Homo sapiens Sulfhydryl oxidase 2 (QSOX2) (entries 1 to 298 of 597)

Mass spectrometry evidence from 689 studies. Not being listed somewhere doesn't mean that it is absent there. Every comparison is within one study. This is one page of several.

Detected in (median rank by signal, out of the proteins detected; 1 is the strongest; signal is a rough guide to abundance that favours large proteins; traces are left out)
  D283 Med cells; no. 860 of 9600 (1 study)
  PeTa cells; no. 560 of 3700 (1 study)
  SW1710 cells; no. 490 of 2500 (1 study)
  WaGa cells (Homo sapiens with Merkel cell polyomavirus); no. 690 of 4200 (1 study)
  bladder cancer cell lines; no. 860 of 4900 (1 study)
  HCCLM3 cells; no. 940 of 5800 (1 study)
  proximal tubular epithelial cells; no. 1000 of 6400 (1 study)
  RH36 cells; no. 840 of 4300 (1 study)
  MKL-1 cells (Homo sapiens with Merkel cell polyomavirus); no. 820 of 3900 (1 study)
  VM-Cub-1 cells; no. 650 of 2400 (1 study)
  astrocytes (Homo sapiens with Human immunodeficiency virus 1 with Severe acute respiratory syndrome coronavirus 2); no. 1100 of 5600 (1 study)
  NCI-H929 cells; no. 1300 of 8500 (1 study)
  LS1034 cells; no. 1300 of 7900 (1 study)
  astrocytes (Homo sapiens with Severe acute respiratory syndrome coronavirus 2); no. 1100 of 5600 (1 study)
  astrocytes; no. 1100 of 5600 (1 study)
  cerebrospinal fluid; no. 540 of 1100 (10 studies, middle half 490 to 740)
  prostate tumor orthograft (Homo sapiens with Mus musculus); no. 890 of 3000 (1 study)
  HT-1080 cells; no. 1600 of 8500 (2 studies, 1500 to 1600)
  OCI-Ly1 cells; no. 1600 of 7900 (1 study)
  A549 cells (Homo sapiens with Simian adenovirus Y25 with Severe acute respiratory syndrome coronavirus 2); no. 1400 of 6400 (1 study)
  RKO cells; no. 1400 of 5900 (7 studies, 280 to 1800)
  RC-K8 cells; no. 1700 of 7800 (1 study)
  cultured cancer cells; no. 1700 of 8300 (1 study)
  H4 cells; no. 1300 of 5100 (1 study)
  NCI-H660 cells; no. 1900 of 9500 (1 study)
  AMO-1 cells; no. 1400 of 5300 (1 study)
  QBI-293 cells; no. 1600 of 7000 (1 study)
  Ewing sarcoma cells; no. 1700 of 7300 (1 study)
  KYSE-270 cells; no. 1800 of 8300 (1 study)
  NUGC-4 cells; no. 950 of 2300 (1 study)
  MKN45 cells; no. 990 of 2400 (1 study)
  U-87 MG cells; no. 1800 of 7900 (2 studies, 1600 to 2000)
  triple-negative breast cancer cells; no. 960 of 2300 (1 study)
  NCI-H1568 cells; no. 1700 of 7200 (1 study)
  OECM-1 cells; no. 1700 of 6700 (1 study)
  C-28/I2 cells; no. 1300 of 3800 (1 study)
  A549 cells (Homo sapiens with Human adenovirus C serotype 5); no. 1600 of 5600 (1 study)
  kidney tubular epithelial cells; no. 2000 of 9200 (1 study)
  SNU-C5 cells (Homo sapiens with Escherichia coli); no. 2000 of 9100 (1 study)
  OVCAR-8 cells; no. 1700 of 6300 (2 studies, 1500 to 1900)
  OV231 cells; no. 1800 of 7200 (1 study)
  LM2 cells; no. 1800 of 7400 (1 study)
  T24 cells; no. 1600 of 5700 (3 studies, 1600 to 3500)
  TT cells; no. 1900 of 8100 (1 study)
  A549 cells (Homo sapiens with Influenza A virus); no. 1800 of 7100 (4 studies, 1800 to 3200)
  GAMG cells; no. 1800 of 7000 (2 studies, 1700 to 2000)
  brain endothelial cells; no. 2000 of 8500 (1 study)
  HepG2 cells; no. 1700 of 6200 (19 studies, middle half 1300 to 2400)
  articular chondrocytes; no. 1900 of 7200 (1 study)
  HepAD38 cells; no. 1500 of 4400 (1 study)
  valve interstitial cells; no. 2000 of 7600 (1 study)
  RD cells (Homo sapiens with Enterovirus A71); no. 1200 of 2600 (1 study)
  HMC3 cells; no. 2000 of 8100 (2 studies, 1300 to 2800)
  pancreatic stellate cells; no. 1500 of 4200 (1 study)
  Merkel cell carcinoma xenograft tumor (Homo sapiens with Mus musculus); no. 2400 of 11000 (1 study)
  exocrine pancreas; no. 1900 of 6700 (1 study)
  aqueous humor; no. 910 of 1500 (2 studies, 710 to 1100)
  SNU-C5 cells; no. 2100 of 8000 (1 study)
  HUVEC-CS cells; no. 1800 of 5900 (1 study)
  blood outgrowth endothelial cells; no. 2200 of 8300 (1 study)
  RD cells; no. 2100 of 7700 (2 studies, 1000 to 3100)
  kidney organoids; no. 1500 of 4200 (1 study)
  aortic endothelial cells; no. 2200 of 8600 (1 study)
  Panc 10.05 cells; no. 1800 of 5500 (1 study)
  1BR3-hTERT cells; no. 2100 of 7400 (1 study)
  PNT1A cells; no. 1800 of 5300 (1 study)
  NB1 cells; no. 2200 of 8300 (2 studies, 1300 to 3100)
  fibroblasts; no. 2100 of 7300 (3 studies, 1600 to 3100)
  PSN1 cells; no. 2300 of 8900 (1 study)
  SW620 cells; no. 2000 of 6800 (3 studies, 1100 to 2200)
  kidney endothelial cells; no. 2300 of 8500 (1 study)
  gastric cancer cell lines; no. 2100 of 7500 (1 study)
  metastatic pancreatic ductal adenocarcinoma tumor; no. 2100 of 7000 (1 study)
  MDA-MB-231-LM2 cells; no. 1800 of 5600 (1 study)
  HL-60 cells; no. 1900 of 5700 (3 studies, 1800 to 2200)
  DKFZ-BT66 cells; no. 1900 of 5700 (1 study)
  iPSC-derived endothelial cells; no. 2000 of 6700 (1 study)
  SK-MEL-28 cells; no. 2100 of 7000 (2 studies, 2000 to 2100)
  lung endothelial cells; no. 2300 of 8500 (1 study)
  pancreatic cancer cells; no. 2000 of 6300 (3 studies, 1500 to 2000)
  colorectal cancer organoids; no. 2000 of 6300 (2 studies, 1700 to 2300)
  SaOS-2 cells; no. 2100 of 7000 (1 study)
  CHME3 cells; no. 1600 of 3800 (1 study)
  Huh7 cells (Homo sapiens with SARS coronavirus); no. 2000 of 6500 (1 study)
  1321N1 cells; no. 2700 of 11000 (1 study)
  giant cell tumor of bone cells; no. 2200 of 7000 (1 study)
  cervical squamous cell carcinoma cells; no. 2000 of 6300 (1 study)
  JJN-3 cells; no. 2400 of 8400 (1 study)
  liver endothelial cells; no. 2400 of 8400 (1 study)
  LS174T cells; no. 2000 of 6000 (1 study)
  HSMM-C3 cells; no. 1700 of 4100 (1 study)
  prostate cancer cells; no. 2400 of 8400 (2 studies, 1900 to 2900)
  pancreatic neuroendocrine neoplasm; no. 2200 of 7000 (1 study)
  SCaBER cells; no. 1900 of 5400 (1 study)
  Ishikawa cells; no. 2200 of 6800 (1 study)
  low-grade serous ovarian cancer cells; no. 1500 of 3400 (1 study)
  DLD-1 cells; no. 2500 of 8900 (3 studies, 1500 to 3300)
  GP2d cells; no. 2100 of 6200 (1 study)
  BT-549 cells; no. 2300 of 7000 (3 studies, 2200 to 2700)
  HBLAK cells; no. 1300 of 2400 (1 study)
  LNCaP cells; no. 2100 of 6100 (6 studies, 1200 to 2900)
  NCI-H292 cells; no. 2100 of 6000 (1 study)
  MDA-MB-231 cells; no. 2000 of 5200 (26 studies, middle half 1600 to 2200)
  UM-UC-3 cells; no. 1800 of 4100 (2 studies, 1600 to 1900)
  cardiac endothelial cells; no. 2500 of 8400 (1 study)
  HT-29 cells; no. 2400 of 7500 (5 studies, 1900 to 3300)
  A375R cells; no. 2100 of 5600 (1 study)
  OKF6/TERT1 cells; no. 1800 of 4100 (1 study)
  A375 cells; no. 2200 of 6000 (13 studies, middle half 2000 to 2600)
  BE(2)-C cells; no. 2400 of 7400 (1 study)
  MCF-7 cells; no. 2300 of 6900 (17 studies, middle half 2200 to 2600)
  WPMY-1 cells; no. 1600 of 3100 (1 study)
  MEL202 R625G-DEG cells; no. 2500 of 7900 (1 study)
  KM12SM cells; no. 2300 of 6700 (1 study)
  VCaP cells; no. 2200 of 6300 (2 studies, 2200 to 2300)
  DKFZ-BT40 cells; no. 2100 of 5600 (1 study)
  HFF cells infected with parasites (Toxoplasma gondii with Homo sapiens); no. 1800 of 4000 (1 study)
  MelJuSo cells; no. 2000 of 5000 (2 studies, 2000 to 2100)
  iPSC-derived cardioids; no. 2000 of 4600 (1 study)
  293T cells; no. 2500 of 7600 (1 study)
  HFFF2 cells; no. 2400 of 6700 (1 study)
  cancer cell lines; no. 2400 of 6900 (2 studies, 1700 to 3200)
  NCH82 cells; no. 1500 of 2600 (1 study)
  A549-hACE2 cells; no. 2400 of 6700 (1 study)
  Flp-In 293 cells; no. 2600 of 7700 (1 study)
  LM3 cells; no. 2200 of 5300 (1 study)
  blastocyst; no. 2300 of 5800 (1 study)
  293T cells (Homo sapiens with Severe acute respiratory syndrome coronavirus 2); no. 2600 of 7600 (1 study)
  pancreatic islets; no. 2000 of 4700 (3 studies, 1300 to 2400)
  A549-hACE2 cells (Homo sapiens with Severe acute respiratory syndrome coronavirus 2); no. 2500 of 6700 (1 study)
  hTERT RPE-1 cells; no. 2700 of 7800 (2 studies, 2400 to 2900)
  MIA PaCa-2 cells; no. 2400 of 6100 (7 studies, 2100 to 3300)
  skin fibroblasts; no. 2600 of 7300 (2 studies, 2300 to 2900)
  HPNE cells; no. 2100 of 4900 (1 study)
  AsPC-1 cells; no. 2200 of 5300 (2 studies, 2100 to 2300)
  osteosarcoma cells; no. 2600 of 7100 (1 study)
  A549 cells; no. 2500 of 6500 (22 studies, middle half 1800 to 3000)
  HEK293 Flp-In cells; no. 2800 of 8400 (1 study)
  CD4+ T cells; no. 2700 of 7700 (1 study)
  Caki-1 cells; no. 1500 of 2200 (1 study)
  Flp-In T-REx 293 cells; no. 2800 of 8300 (1 study)
  tumor pericytes; no. 2300 of 5600 (1 study)
  DAOY cells; no. 2400 of 5900 (2 studies, 2300 to 2500)
  1411H cells; no. 1400 of 2100 (1 study)
  A673 cells; no. 2400 of 5900 (2 studies, 1300 to 3500)
  COR-L24 cells; no. 2900 of 8500 (1 study)
  UPMM2 cells; no. 1700 of 3000 (1 study)
  Huh7 cells; no. 2700 of 7300 (10 studies, middle half 2200 to 2900)
  Huh7 cells (Homo sapiens with Severe acute respiratory syndrome coronavirus 2); no. 2400 of 5900 (2 studies, 2100 to 2800)
  exocrine pancreas parenchyma; no. 2400 of 5900 (1 study)
  T-REx-293 cells; no. 2700 of 7100 (2 studies, 2300 to 3100)
  U2OS cells; no. 2500 of 5900 (16 studies, middle half 2000 to 3200)
  SU.86.86 cells; no. 2800 of 7900 (1 study)
  LNCaP AI cells; no. 2600 of 6700 (1 study)
  Huh7 cells (Homo sapiens with MERS coronavirus); no. 2700 of 6900 (1 study)
  IMR-90 cells; no. 2800 of 7500 (1 study)
  BLM cells; no. 2800 of 7700 (1 study)
  HFE145 cells; no. 1600 of 2400 (1 study)
  osteoblasts; no. 2700 of 7100 (1 study)
  WM239A cells; no. 2700 of 7200 (1 study)
  A2780 cells; no. 2800 of 7300 (3 studies, 2700 to 4200)
  HCT116 cells; no. 2500 of 6000 (23 studies, middle half 2200 to 2900)
  EBC-1 cells; no. 2300 of 5000 (2 studies, 1300 to 3300)
  glioblastoma stem cells; no. 1600 of 2500 (1 study)
  Ramos cells; no. 2500 of 5500 (4 studies, 1700 to 2700)
  HUVEC; no. 2700 of 6500 (5 studies, 2500 to 4300)
  SW1463 cells; no. 3100 of 8600 (1 study)
  LS180 cells; no. 3500 of 11000 (1 study)
  HMy2.C1R cells; no. 2900 of 7700 (1 study)
  T47D cells; no. 2500 of 5600 (5 studies, 2400 to 2900)
  HEK293 cells; no. 2800 of 6800 (34 studies, middle half 2300 to 3300)
  HCT-15 cells; no. 2600 of 5900 (2 studies, 2500 to 2700)
  SF188 cells; no. 1800 of 2800 (1 study)
  KM12C cells; no. 2800 of 6800 (1 study)
  bone marrow plasma cells; no. 2400 of 4900 (2 studies, 1500 to 3300)
  placenta barrier model; no. 2800 of 7000 (1 study)
  SUM159PT cells; no. 2500 of 5600 (5 studies, 1900 to 3500)
  MNT-1 cells; no. 2600 of 5800 (2 studies, 1900 to 3300)
  BxPC-3 cells; no. 2000 of 3400 (2 studies)
  WI-38 cells; no. 1700 of 2500 (1 study)
  A549-ACE2 cells (Homo sapiens with Severe acute respiratory syndrome-related coronavirus); no. 2600 of 5700 (1 study)
  KGN cells; no. 2000 of 3500 (1 study)
  SiHa cells (Homo sapiens with Human papillomavirus type 16); no. 2200 of 3900 (1 study)
  SW480 cells; no. 2900 of 6900 (7 studies, 1800 to 3800)
  EA.hy926 cells; no. 3100 of 7900 (2 studies, 1900 to 4200)
  22Rv1 cells; no. 2700 of 6000 (5 studies, 1300 to 3200)
  bone marrow mesenchymal stem cells; no. 2600 of 5500 (2 studies, 2400 to 2700)
  RT-112 cells; no. 1800 of 2600 (1 study)
  RPTEC/TERT1 cells; no. 2200 of 4000 (1 study)
  HAP1 cells; no. 3000 of 7100 (9 studies, middle half 2400 to 3400)
  granulosa cells; no. 2500 of 5200 (2 studies, 1600 to 3400)
  Ewing sarcoma xenograft tumors (Homo sapiens with Mus musculus); no. 2600 of 5600 (1 study)
  DU145 cells; no. 2800 of 6200 (2 studies, 2200 to 3400)
  ARPE-19 cells; no. 3200 of 8300 (1 study)
  MM.1S cells; no. 2900 of 6800 (2 studies, 2700 to 3200)
  Panc-1 cells; no. 2900 of 6600 (5 studies, 2200 to 3800)
  OE19 cells; no. 2000 of 3200 (1 study)
  iPSC-derived macrophages; no. 3400 of 9100 (1 study)
  HaCaT cells; no. 3300 of 8400 (3 studies, 2800 to 4200)
  MCF7 and T47D cells; no. 3100 of 7400 (1 study)
  Hs 578T cells; no. 2700 of 5600 (2 studies, 1800 to 3500)
  iPSC-derived neurons; no. 3100 of 7500 (4 studies, 2300 to 4700)
  H1299 cells; no. 3100 of 7300 (3 studies, 860 to 4400)
  HaCaT cells (Homo sapiens with Human alphaherpesvirus 1); no. 2800 of 5800 (1 study)
  OE33 cells; no. 2700 of 5500 (1 study)
  AC16 cells; no. 3000 of 6500 (2 studies, 2300 to 3600)
  A549-ACE2 cells; no. 2800 of 6000 (2 studies, 2600 to 3100)
  testis; no. 2800 of 5700 (1 study)
  AML cells; no. 2900 of 6200 (2 studies, 2800 to 3000)
  SCC-25 cells; no. 2100 of 3300 (1 study)
  bone marrow mesenchymal progenitor cells; no. 2200 of 3500 (1 study)
  SK-N-BE(2) cells; no. 3000 of 6600 (2 studies, 2600 to 3400)
  SK-N-BE(2) cells (Homo sapiens with Human alphaherpesvirus 3); no. 2800 of 5600 (1 study)
  NCI-H1650 cells; no. 2200 of 3300 (1 study)
  monocyte-derived macrophages; no. 3000 of 6300 (2 studies, 2800 to 3200)
  KMS-34 cells; no. 2600 of 4700 (1 study)
  fibroblasts (Homo sapiens with Murine respirovirus); no. 3200 of 7300 (1 study)
  Huh1 cells; no. 2900 of 5900 (2 studies, 1900 to 3900)
  differentiated neural progenitor cells; no. 2900 of 5900 (1 study)
  bile duct; no. 2600 of 4600 (1 study)
  LGG275 astrocytoma cells; no. 2800 of 5300 (1 study)
  cholangiocytes; no. 3300 of 7500 (1 study)
  diffuse intrinsic pontine glioma cells; no. 2200 of 3300 (1 study)
  coronary artery endothelial cells; no. 2600 of 4800 (1 study)
  TIG-3 cells; no. 3100 of 6700 (1 study)
  N/TERT-1 keratinocytes; no. 3200 of 6900 (1 study)
  glioma stem cells; no. 3200 of 7000 (3 studies, 2200 to 5400)
  jejunal enteroids; no. 3100 of 6700 (1 study)
  embryonic stem cells; no. 3500 of 8100 (4 studies, 2600 to 4700)
  Caco-2 cells (Homo sapiens with Severe acute respiratory syndrome coronavirus 2); no. 2700 of 5100 (4 studies, 2600 to 3000)
  enteroids; no. 3100 of 6300 (1 study)
  adipose-derived stem cells; no. 2100 of 3100 (1 study)
  A549-ACE2 cells (Homo sapiens with Severe acute respiratory syndrome coronavirus 2); no. 3000 of 6000 (2 studies, 2600 to 3300)
  BT-474 cells; no. 2900 of 5600 (3 studies, 2400 to 4400)
  iPS cells; no. 3300 of 7100 (2 studies, 2800 to 3700)
  A1847 cells; no. 2600 of 4400 (1 study)
  BT40 cells; no. 2600 of 4600 (1 study)
  pancreatic cancer cell lines; no. 2300 of 3500 (1 study)
  coronary artery smooth muscle cells; no. 2500 of 4000 (1 study)
  iPSC-derived neural cells; no. 3500 of 8300 (1 study)
  NT2-D1 cells; no. 2700 of 4800 (1 study)
  A549 cells (Homo sapiens with Influenza B virus); no. 2800 of 5300 (1 study)
  HFF-1 cells (Homo sapiens with Human betaherpesvirus 5); no. 2800 of 5100 (1 study)
  intestinal epithelial cell monolayers; no. 2900 of 5500 (1 study)
  UPMM3 cells; no. 2200 of 3200 (1 study)
  mesangial cells; no. 3200 of 6800 (1 study)
  BT-20 cells; no. 3500 of 8100 (1 study)
  A431 cells; no. 3100 of 6200 (2 studies, 3000 to 3200)
  umbilical vein endothelial cells; no. 3000 of 5900 (2 studies, 2600 to 3500)
  SNU-423 cells; no. 3200 of 6600 (1 study)
  HEK293A cells; no. 2600 of 4400 (1 study)
  hepatic stellate cells; no. 3200 of 6400 (1 study)
  pericytes (Homo sapiens with Human immunodeficiency virus 1 with Severe acute respiratory syndrome coronavirus 2); no. 3200 of 6500 (1 study)
  SK-BR-3 cells; no. 3000 of 5700 (2 studies)
  bone marrow stromal stem cells; no. 2400 of 3700 (1 study)
  induced pluripotent stem cells; no. 3500 of 7800 (13 studies, middle half 2200 to 3800)
  ML-2 cells; no. 3100 of 5800 (1 study)
  foreskin fibroblasts; no. 3400 of 7200 (1 study)
  Caco-2 cells; no. 3100 of 6000 (4 studies, 2900 to 4300)
  dermal fibroblasts; no. 3200 of 6200 (4 studies, 2300 to 3800)
  PLB-985 cells; no. 3100 of 5900 (1 study)
  Jurkat cells; no. 3500 of 7500 (9 studies, middle half 3200 to 4200)
  SK-MEL-147 cells; no. 3600 of 8000 (1 study)
  pericytes (Homo sapiens with Severe acute respiratory syndrome coronavirus 2); no. 3300 of 6500 (1 study)
  HEK293T cells; no. 3300 of 6300 (23 studies, middle half 2900 to 3800)
  H460 cells; no. 3300 of 6500 (1 study)
  HFFF2 cells (Homo sapiens with Human betaherpesvirus 5); no. 3400 of 6800 (1 study)
  VL-17A cells; no. 3200 of 6100 (1 study)
  LX-2 cells; no. 3500 of 7300 (2 studies, 3500 to 3600)
  cancer-associated fibroblasts; no. 3400 of 6700 (2 studies, 1900 to 4800)
  patient-derived glioblastoma cells; no. 2600 of 4100 (1 study)
  liver sinusoidal endothelial cells; no. 3400 of 6800 (1 study)
  MDA-MB-468 cells; no. 3400 of 6700 (3 studies, 3000 to 4000)
  prostate cancer organoids; no. 3500 of 7100 (1 study)
  HFFF-TERT fibroblasts (Homo sapiens with human cytomegalovirus); no. 3200 of 5800 (1 study)
  fibroblasts (Homo sapiens with Human betaherpesvirus 5); no. 3500 of 6900 (1 study)
  HEK293T cells (Homo sapiens with Severe acute respiratory syndrome coronavirus 2); no. 3000 of 5200 (1 study)
  MCF10A cells; no. 3600 of 7200 (5 studies, 2900 to 4600)
  iPSC-derived cardiomyocytes; no. 4400 of 11000 (1 study)
  THP-1 macrophages (Homo sapiens with Vaccinia virus); no. 3600 of 7200 (1 study)
  UT-7 cells; no. 3200 of 5900 (1 study)
  HFFF-TERT fibroblasts (Homo sapiens with Vaccinia virus); no. 3500 of 6900 (2 studies, 3400 to 3600)
  SNU-387 cells; no. 3300 of 6300 (2 studies, 2300 to 4400)
  THP-1 macrophages; no. 3400 of 6300 (2 studies)
  OV81.2 cells; no. 3600 of 7200 (1 study)
  pancreas; no. 3400 of 6400 (2 studies, 3000 to 3800)
  germinal vesicle oocytes; no. 3300 of 6000 (1 study)
  pericytes; no. 3400 of 6500 (1 study)
  hESC-derived organoids; no. 3600 of 7200 (1 study)
  T2 cells; no. 2900 of 4700 (1 study)
  PEO1 cells; no. 3400 of 6300 (1 study)
  NB4 cells; no. 3300 of 6000 (1 study)
  H441 cells; no. 3800 of 7700 (2 studies, 3100 to 4500)
  brain microvascular endothelial cells; no. 3200 of 5300 (3 studies, 2900 to 3800)
  U-937 cells; no. 3500 of 6400 (3 studies, 3400 to 4100)
  colorectal tumor; no. 3900 of 8000 (2 studies, 2800 to 5000)
  PC-3 cells; no. 3800 of 7600 (3 studies, 2200 to 4500)
  MEG-01 cells; no. 3800 of 7400 (1 study)